## Zea mays LOC100193519 – Enoyl-[acyl-carrier-protein] reductase

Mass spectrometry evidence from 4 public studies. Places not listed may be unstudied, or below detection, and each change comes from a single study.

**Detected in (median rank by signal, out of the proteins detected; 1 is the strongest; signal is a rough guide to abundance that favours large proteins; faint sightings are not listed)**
- embryo | no. 330 of 1700 (1 study)
- root (Zea mays with Herbaspirillum seropedicae) | no. 290 of 1000 (1 study)
- root | no. 320 of 1000 (2 studies, 180 to 460)
- leaf | no. 670 of 1400 (2 studies, 520 to 810)

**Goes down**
- callus induced from immature embryo (one month) vs immature embryo — callus induced in culture from immature zygotic embryos of maize Tuxpeño VS-535 vs immature zygotic embryos of maize Tuxpeño VS-535 — 7.9x (n=3)